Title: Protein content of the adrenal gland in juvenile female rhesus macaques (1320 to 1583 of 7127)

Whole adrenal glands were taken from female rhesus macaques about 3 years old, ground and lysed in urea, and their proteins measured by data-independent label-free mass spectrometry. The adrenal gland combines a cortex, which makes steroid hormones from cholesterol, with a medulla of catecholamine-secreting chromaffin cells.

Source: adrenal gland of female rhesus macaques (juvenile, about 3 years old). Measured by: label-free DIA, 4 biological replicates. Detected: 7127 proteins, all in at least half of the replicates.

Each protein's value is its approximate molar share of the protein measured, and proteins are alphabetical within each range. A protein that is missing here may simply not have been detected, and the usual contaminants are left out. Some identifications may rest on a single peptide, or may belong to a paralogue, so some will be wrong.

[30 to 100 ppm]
id	name
A0A0H4LHJ3	Immunglobulin light chain variable region
A0A1D5Q2L0	
A0A1D5Q3J7	
A0A1D5Q3N7	
A0A1D5Q4F5	
A0A1D5Q4G7	
A0A1D5Q5D5	
A0A1D5Q5U2	
A0A1D5Q6M9	
A0A1D5Q883	
A0A1D5Q901	
A0A1D5QB71	
A0A1D5QB83	
A0A1D5QBE1	
A0A1D5QF29	
A0A1D5QG28	
A0A1D5QGI9	
A0A1D5QGS0	
A0A1D5QJQ3	
A0A1D5QNT4	
A0A1D5QSQ9	
A0A1D5QY25	
A0A1D5QZ96	
A0A1D5R167	
A0A1D5R1C2	
A0A1D5R3X8	
A0A1D5R4A9	
A0A1D5R6F9	
A0A1D5R8E2	
A0A1D5R9A4	
A0A1D5R9W4	
A0A1D5RAI3	
A0A1D5RAS0	
A0A1D5RAX2	
A0A1D5REK6	
A0A1D5RFA3	
A0A1D5RGD0	
A0A1D5RGJ9	
A0A1D5RL54	
AARS1	Alanine--tRNA ligase
ABCD1	ATP binding cassette subfamily D member 1
ACADS	Short-chain specific acyl-CoA dehydrogenase, mitochondrial
ACP2	Lysosomal acid phosphatase
AFG2A	ATPase family gene 2 protein homolog A
AGL	Glycogen debranching enzyme
ALDH1A2	Aldehyde dehydrogenase 1 family member A2
AMPD2	AMP deaminase
ANP32B	Acidic leucine-rich nuclear phosphoprotein 32 family member
AP2A2	AP-2 complex subunit alpha
AP2M1	AP-2 complex subunit mu
APEH	Acylamino-acid-releasing enzyme
APPL1	DCC-interacting protein 13-alpha
APPL2	DCC-interacting protein 13-beta
ARL2	ADP-ribosylation factor-like protein 2
ARL6IP1	ARL6 interacting reticulophagy regulator 1
AS3MT	Arsenite methyltransferase
BCAT2	Branched-chain-amino-acid aminotransferase
BDH1	D-beta-hydroxybutyrate dehydrogenase, mitochondrial
BORCS5	BLOC-1-related complex subunit 5
BTF3L4	Transcription factor BTF3
C19orf10	UPF0556 protein C19orf10
C3orf1	Complex I assembly factor TIMMDC1, mitochondrial
C7orf44	Cytochrome c oxidase assembly factor 1 homolog
C9	Complement component C9
CCNL1	Cyclin L1
CENPV	Centromere protein V
CHMP2A	Charged multivesicular body protein 2A
CLTCL1	Clathrin heavy chain
CNN2	Calponin
CNN3	Calponin
COASY	Bifunctional coenzyme A synthase
COPS2	COP9 signalosome complex subunit 2
COPS4	COP9 signalosome complex subunit 4
CP	Ceruloplasmin
CPE	Carboxypeptidase E
CPQ	Carboxypeptidase Q
CPT1A	Carnitine O-palmitoyltransferase 1, liver isoform
CRELD1	protein disulfide-isomerase
CTBP2	C-terminal-binding protein 2
CTNND1	Catenin delta 1
CYGB	Cytoglobin
CYP11B2	steroid 11beta-monooxygenase
CYP27A1	Cytochrome P450 family 27 subfamily A member 1
cyp3a43	Cytochrome P450 3A
D2HGDH	D-2-hydroxyglutarate dehydrogenase, mitochondrial
DAB2	DAB adaptor protein 2
DCTN1	Dynactin subunit 1
DDAH2	DDAH family member 2, ADMA-independent
DERL2	Derlin
DKC1	H/ACA ribonucleoprotein complex subunit DKC1
DNAJC19	Mitochondrial import inner membrane translocase subunit TIM14
DNM3	Dynamin-3
DUSP3	Dual specificity protein phosphatase
DYNC1LI2	Dynein light intermediate chain
ECI2	Delta(3)-Delta(2)-enoyl-CoA isomerase
EEF1E1	Eukaryotic translation elongation factor 1 epsilon-1
EGK_01256	26S proteasome non-ATPase regulatory subunit 4
EGK_01626	Protein dispatched homolog 1
EGK_03827	Prolow-density lipoprotein receptor-related protein 1
EGK_04259	Cytochrome c oxidase subunit
EGK_06509	Olfactomedin-like protein 1
EGK_06975	Vacuolar protein sorting-associated protein 11 homolog
EGK_07387	Tenascin
EGK_09713	Asparagine--tRNA ligase, cytoplasmic
EGK_12206	LIM zinc-binding domain-containing protein
EGK_12517	Serine/threonine-protein phosphatase CPPED1
EGK_13875	40S ribosomal protein S17
EGK_14797	Man1/Src1-like C-terminal domain-containing protein
EGK_15939	Enoyl reductase (ER) domain-containing protein
EGK_16447	Complement component C7
EGK_20021	ADP-ribosylation factor-like protein 3
EHD2	EH domain containing 2
EIF2S2	Eukaryotic translation initiation factor 2 subunit 2
EPB41L1	Erythrocyte membrane protein band 4.1 like 1
EPM2AIP1	EPM2A interacting protein 1
EWSR1	RNA-binding protein EWS
F6RUW5	
F6SCE9	
F6TG20	
F6U3G9	
F6VWI4	
F6W4Z5	
F6W8T6	
F7EGP4	
F7EHJ7	
F7EMX4	
F7F0H8	
F7FG46	Thioredoxin domain-containing protein 12
F7GF27	
F7GJF0	
F7H2Z6	
F7H802	
F7HEQ3	
F7HPF0	
FAH	Fumarylacetoacetase
FAHD1	Oxaloacetate tautomerase FAHD1, mitochondrial
FAM98B	Family with sequence similarity 98 member B
FARSA	Phenylalanine--tRNA ligase alpha subunit
FBLN1	Fibulin-1
FMO1	Flavin-containing monooxygenase
FN3K	protein-ribulosamine 3-kinase
G3BP1	Ras GTPase-activating protein-binding protein 1
G7NGU1	
GALK2	N-acetylgalactosamine kinase
GAR1	H/ACA ribonucleoprotein complex subunit
GARS1	Glycine--tRNA ligase
GIMAP4	GTPase, IMAP family member 4
GMPS	GMP synthase [glutamine-hydrolyzing]
GNAQ	Guanine nucleotide-binding protein subunit alpha
GPNMB	Transmembrane glycoprotein NMB
GRB2	Growth factor receptor-bound protein 2
GRHPR	Glyoxylate reductase/hydroxypyruvate reductase
GTF2I	General transcription factor II-I
GUSB	Beta-glucuronidase
H9H3N2	
HARS1	Histidine--tRNA ligase, cytoplasmic
HDGFL3	HDGF like 3
HEXB	Beta-hexosaminidase
HINT1	Histidine triad nucleotide-binding protein 1
HNRNPF	Heterogeneous nuclear ribonucleoprotein F
HSP90AA1	Heat shock protein HSP 90-alpha isoform 2
HSPB6	Heat shock protein beta-6
IDE	Insulin-degrading enzyme
IDH3B	Isocitrate dehydrogenase [NAD] subunit, mitochondrial
ITGA5	Integrin alpha-5
ITIH2	Inter-alpha-trypsin inhibitor heavy chain 2
KIF5C	Kinesin-like protein
KRAS	small monomeric GTPase
LAMA4	Laminin subunit alpha-4
LAMTOR1	Ragulator complex protein LAMTOR1
LIMS1	LIM and senescent cell antigen-like-containing domain protein
LIN7C	Protein lin-7 homolog
LOC114669765	Sulfotransferase
LOC706710	Large ribosomal subunit protein mL62
LOC711174	Large ribosomal subunit protein eL21
LOC717595	Metaxin-1
LOC720399	3-keto-steroid reductase/17-beta-hydroxysteroid dehydrogenase 7
LTBP4	Latent-transforming growth factor beta-binding protein 4
MACROD1	MACRO domain-containing protein 1
MAGOH	Mago homolog, exon junction complex subunit
MATR3	Matrin-3
ME2	Malic enzyme
MLYCD	Malonyl-CoA decarboxylase, mitochondrial
MOCS2	Molybdopterin synthase sulfur carrier subunit
MRPL45	Large ribosomal subunit protein mL45
MRPS23	Small ribosomal subunit protein mS23
MRRF	Ribosome-recycling factor, mitochondrial
MYO1G	Myosin-Ig
NAP1L4	Nucleosome assembly protein 1 like 4
NCLN	Nicalin
NDUFA12	NADH dehydrogenase [ubiquinone] 1 alpha subcomplex subunit 12
NDUFB1	NADH dehydrogenase [ubiquinone] 1 beta subcomplex subunit 1
NOC2L	NOC2 like nucleolar associated transcriptional repressor
OGDHL	2-oxoglutarate dehydrogenase-like, mitochondrial
OSGEP	N(6)-L-threonylcarbamoyladenine synthase
OSTF1	Osteoclast-stimulating factor 1
PENK	Proenkephalin-A
PFDN2	Prefoldin subunit 2
PITPNA	Phosphatidylinositol transfer protein alpha isoform
PPP1CB	Serine/threonine-protein phosphatase
PPP5C	Serine/threonine-protein phosphatase
PRCP	Lysosomal Pro-X carboxypeptidase
PREP	Prolyl endopeptidase
PRPF8	Pre-mRNA-processing-splicing factor 8
PSIP1	PC4 and SFRS1-interacting protein
PSMB5	Proteasome subunit beta
PSMC6	26S proteasome regulatory subunit 10B
PSMD3	26S proteasome non-ATPase regulatory subunit 3
PSME2	Proteasome activator complex subunit 2
PTCD3	Small ribosomal subunit protein mS39
PYCR3	Elongation factor 1-delta
RABGAP1L	Rab GTPase-activating protein 1-like
RBBP7	Histone-binding protein RBBP7 isoform 2
RBBP9	Serine hydrolase RBBP9
RBM39	RNA binding motif protein 39
REEP6	Receptor expression-enhancing protein
RHEB	GTP-binding protein Rheb
RTN3	Reticulon
S100A4	Protein S100
SARNP	SAP domain-containing ribonucleoprotein
SAT2	Spermidine/spermine N1-acetyltransferase family member 2
SCO1	Protein SCO1 homolog, mitochondrial
SCRN1	Secernin-1 isoform a
SEC22B	Vesicle-trafficking protein SEC22b
SEC23A	Protein transport protein SEC23
SEC23IP	SEC23-interacting protein
SEC61G	Protein transport protein Sec61 subunit gamma
SELENOH	Selenoprotein H
SEPTIN6	Septin
SF3A3	Splicing factor 3A subunit 3
SFXN4	Sideroflexin-4
SIAE	Sialate O-acetylesterase
SLC25A20	Mitochondrial carnitine/acylcarnitine carrier protein
SNRNP200	U5 small nuclear ribonucleoprotein 200 kDa helicase
SNTB1	Beta-1-syntrophin
SQOR	Sulfide:quinone oxidoreductase, mitochondrial
SRP14	Signal recognition particle 14 kDa protein
SRSF9	Serine/arginine-rich splicing factor 9
SSRP1	FACT complex subunit SSRP1
STRBP	Spermatid perinuclear RNA-binding protein
STT3B	Dolichyl-diphosphooligosaccharide--protein glycosyltransferase subunit STT3B
TBC1D13	TBC1 domain family member 13
TBC1D9B	TBC1 domain family member 9B
TIMM10	Mitochondrial import inner membrane translocase subunit
TM9SF3	Transmembrane 9 superfamily member
TM9SF4	Transmembrane 9 superfamily member
TMED4	Transmembrane emp24 domain-containing protein 4
TMEM167A	Protein kish
TMX1	Thioredoxin-related transmembrane protein 1
TMX4	Thioredoxin related transmembrane protein 4
TNS3	Tensin 3
TNXB	Tenascin XB
TP53RK	non-specific serine/threonine protein kinase
TRMT11	tRNA (guanine(10)-N(2))-methyltransferase TRMT11
TRMT2A	tRNA (uracil-5-)-methyltransferase homolog A
U2SURP	U2 snRNP-associated SURP motif-containing protein
UBFD1	Ubiquitin domain-containing protein UBFD1
UFC1	Ubiquitin-fold modifier-conjugating enzyme 1
UGGT1	UDP-glucose ceramide glucosyltransferase-like 1
UMPS	Uridine 5'-monophosphate synthase
UPF1	Regulator of nonsense transcripts 1
VMA21	Vacuolar ATPase assembly integral membrane protein VMA21
XPO1	Exportin-1
YBX3	Y-box binding protein 3